## Zinc finger protein 62 homolog (ZFP62), Homo sapiens

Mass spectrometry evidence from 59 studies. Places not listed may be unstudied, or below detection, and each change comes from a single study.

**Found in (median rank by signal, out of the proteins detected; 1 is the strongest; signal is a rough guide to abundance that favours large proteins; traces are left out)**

Merkel cell carcinoma xenograft tumor (Homo sapiens with Mus musculus) [rank 2600 of 11000 (1 study)]
D283 Med cells [rank 2700 of 9600 (1 study)]
LNCaP AI cells [rank 2500 of 6700 (1 study)]
CD34+ hematopoietic stem/progenitor cells [rank 2800 of 7000 (1 study)]
HEK293T cells (Homo sapiens with Severe acute respiratory syndrome coronavirus 2) [rank 2600 of 5200 (1 study)]
KCNR cells [rank 3300 of 8700 (1 study)]
A549 cells (Homo sapiens with Influenza A virus) [rank 3400 of 8800 (2 studies, 1700 to 5100)]
OV231 cells [rank 3300 of 7200 (1 study)]
OVCAR-3 cells [rank 3400 of 7300 (1 study)]
mesenchymal stem cells [rank 3500 of 7500 (1 study)]
PEO1 cells [rank 3200 of 6300 (1 study)]
MAST109 cells [rank 3900 of 8700 (1 study)]
LS180 cells [rank 5100 of 11000 (1 study)]
VCaP cells [rank 4200 of 7100 (1 study)]
SH-SY5Y cells [rank 4800 of 9000 (4 studies, 4100 to 5500)]
Mast97 cells [rank 4700 of 8700 (1 study)]
SEM cells [rank 4600 of 8100 (1 study)]
MCF7 cells [rank 4600 of 8000 (4 studies, 3100 to 5400)]
KM12L4a cells [rank 3900 of 5600 (1 study)]
NCI-H929 cells [rank 4800 of 8500 (1 study)]
K562 cells [rank 4600 of 7500 (2 studies, 4200 to 5000)]
cancer cell lines [rank 4500 of 7300 (1 study)]
OV81.2 cells [rank 4500 of 7200 (1 study)]
SW480 cells [rank 5200 of 8500 (1 study)]
iPSC-derived cardiomyocytes [rank 6000 of 11000 (1 study)]
ovarian tumor [rank 4900 of 7300 (1 study)]
iPSC-derived neural cells [rank 5400 of 8300 (1 study)]
RC-K8 cells [rank 5400 of 7800 (1 study)]
OCI-Ly1 cells [rank 5400 of 7900 (1 study)]
iPSC-derived neuronal cells [rank 5300 of 7600 (1 study)]
prostate cancer cells [rank 6000 of 9600 (1 study)]
HEK293 cells [rank 6600 of 11000 (1 study)]
trophectoderm-like cells [rank 6000 of 8600 (1 study)]
NCI-H660 cells [rank 6300 of 9500 (1 study)]
Huh7 cells [rank 7000 of 11000 (1 study)]
MDA-MB-468 cells [rank 7400 of 11000 (1 study)]

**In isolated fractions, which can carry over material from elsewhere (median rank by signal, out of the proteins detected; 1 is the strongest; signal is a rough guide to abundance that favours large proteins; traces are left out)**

HEK293T cells, microsomes [rank 510 of 5600 (1 study)]

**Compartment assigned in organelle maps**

nucleus [NCI-H1568 cells, NCI-H1975 cells, NCI-H727 cells, HEK293 cells]
nucleus, including nucleolus [HCC827 cells, MCF7 cells, U251 cells]

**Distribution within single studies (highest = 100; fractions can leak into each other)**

LCC2 cells 100, MCF7 cells 99, HCC1954 cells 79, HCC70 cells 72, down to SK-BR-3 cells 50
HCC1143 cells 100, MCF7 cells 87, T47D cells 74, HCC1419 cells 71, down to SUM149PT cells 49
HCC1599 cells 100, HCC2157 cells 72, SUM185PE cells 71, MDA-MB-453 cells 65, down to BT-549 cells 41
fractions of HEK293T cells: microsomes 100, SEC61b-positive ER membrane vesicles 43, whole 37

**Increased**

human 22Rv1 prostate cancer cells vs human RWPE-1 benign prostate epithelial cells | 22Rv1 prostate cancer cells vs benign RWPE-1 cells, both in MEM | 2.2-fold (n=3)
human HEK293T cells | HBO1 overexpression vs empty vector | quantified only in HBO1 overexpression (n=3)
human HEK293T cells | chronic heat stress 39 °C for 1 day vs 37 °C, Hsp90α knockout | 1.6-fold (n=3)
human KOLF2.1J iPSCs differentiated into neurons in culture | day 3 of neuronal differentiation vs undifferentiated iPSCs | 1.5-fold (n=5)
human KOLF2.1J iPSCs differentiated into neurons in culture | day 7 of neuronal differentiation vs undifferentiated iPSCs | 2.2-fold (n=5)
human KOLF2.1J iPSCs differentiated into neurons in culture | day 10 of neuronal differentiation vs undifferentiated iPSCs | 1.5-fold (n=5)
human MCF7 breast cancer cells | long-term estrogen deprivation vs parental regular medium | 1.7-fold (n=3)
human MDA-MB-231 breast cancer cells | WEHI-092 (6 h) vs DMSO | 8.2-fold (n=5)

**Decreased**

primary B cells isolated from human peripheral blood and cultured | EBV infection (2 days) vs uninfected | 1.5-fold (n=3)
primary B cells isolated from human peripheral blood and cultured | EBV infection (4 days) vs uninfected | 2.1-fold (n=3)
primary B cells isolated from human peripheral blood and cultured | EBV infection (7 days) vs uninfected | 2-fold (n=3)
primary B cells isolated from human peripheral blood and cultured | EBV infection (14 days) vs uninfected | 1.9-fold (n=3)
primary B cells isolated from human peripheral blood and cultured | EBV infection (28 days) vs uninfected | 1.7-fold (n=3)
human HEK293T cells | MLN4924 (2 µM, 24 h) vs DMSO | 1.7-fold (n=3)
human high-grade serous ovarian cancer cells | BCL2 inhibitor (72 h) vs DMSO | quantified only in DMSO (n=3)
human PSN1 pancreatic cancer cells | JNJ-64619178 plus indisulam (96 h) vs DMSO | 1.6-fold (n=8)

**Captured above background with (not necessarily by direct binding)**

anti-IGF2BP3 or control IgG immunoprecipitates from human HCT116 cells | anti-IGF2BP3 pull-down with RNase wash vs control IgG, DMSO vehicle | quantified only in IGF2BP3 DMSO RNase (n=3)
human 293T cells | organic solvent extraction followed by Ti4+-IMAC capture vs total cell lysate | quantified only in Ti4+-IMAC capture (n=3)
anti-FLAG pull-downs from human HEK293T cells transfected with N-terminal Strep-Flag-tagged constructs | CEP70 CC1-2 fragment pull-down vs RAF1 control pull-down | quantified only in CEP70 CC1-2 (n=6)
streptavidin pull-downs after antibody-targeted ProtA-Turbo biotinylation in human MCF7 cells | H3K9me3-targeted ProtA-Turbo vs IgG-targeted control | 2-fold (n=3)
His6-tagged bait pull-downs on m-IMAC columns from human MCF-7 cell lysate | His6-Max pull-down vs His6-GFP control pull-down | 3.8-fold (n=3, technical repeats)
anti-IgG, anti-CXXC1 and anti-SETD1 immunoprecipitations from human multiple myeloma cells | CXXC1 pull-down vs IgG control | quantified only in CXXC1 IP (n=4)

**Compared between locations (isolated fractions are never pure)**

Homo sapiens CD4+ T cells | nucleus vs cytosol, resting cells | 4.8-fold higher (n=3)
human HEK293T cells expressing cleavable epitope-tagged SEC61b | microsomes vs cell lysate | 2.6-fold higher (n=3)
human neural stem cells | nucleus vs cytosol | 1.6-fold higher (n=4)

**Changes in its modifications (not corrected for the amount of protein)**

K223 acetylation (Q8NB50): human HAP1 cells | MS-275 (3 µM, 6 h) vs untreated | 1.3-fold lower (n=3)
K223 acetylation (Q8NB50): human HAP1 cells | HDAC3 knockout with catalytically inactive HDAC3 vs wild type | 1.8-fold higher (n=3)